# Mytilus galloprovincialis MGAL_10B024853 (Triosephosphate isomerase)

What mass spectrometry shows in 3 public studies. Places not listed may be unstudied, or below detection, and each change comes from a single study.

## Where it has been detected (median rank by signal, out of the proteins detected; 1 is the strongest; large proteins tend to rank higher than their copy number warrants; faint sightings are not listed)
hemocytes; rank 130 of 1100 (1 study)
gill; rank 300 of 3600 (1 study)
oocytes; rank 1500 of 2700 (1 study)